**Glycosyltransferase (LOC100790358) in Glycine max**

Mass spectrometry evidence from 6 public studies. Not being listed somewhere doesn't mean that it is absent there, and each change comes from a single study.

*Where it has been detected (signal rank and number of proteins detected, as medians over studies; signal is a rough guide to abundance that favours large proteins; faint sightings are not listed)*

seed: no. 710 of 3500 (1 study)
tofu: no. 480 of 1300 (1 study)
alternative protein food: no. 1200 of 4300 (1 study)
radicle: no. 1300 of 3100 (1 study)
root: no. 1900 of 5500 (1 study)
leaf: no. 3500 of 7200 (1 study)